# VIT_10s0116g01740 (F-ATPase gamma subunit) in Vitis vinifera

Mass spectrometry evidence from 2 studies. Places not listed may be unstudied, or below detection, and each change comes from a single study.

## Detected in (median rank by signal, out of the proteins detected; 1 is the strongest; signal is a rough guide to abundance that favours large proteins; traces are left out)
leaf; no. 34 of 2900 (1 study)
leaf (Vitis vinifera with Grapevine red blotch virus); no. 36 of 3000 (1 study)
young leaf; no. 35 of 2400 (1 study)
young leaf (Vitis vinifera with Grapevine red blotch virus); no. 39 of 2400 (1 study)
leaf petiole; no. 210 of 3900 (1 study)
leaf petiole (Vitis vinifera with Grapevine red blotch virus); no. 320 of 4000 (1 study)
berry skin; no. 460 of 1000 (1 study)
berry skin (Vitis vinifera with Vitis berlandieri with Vitis riparia); no. 590 of 1000 (1 study)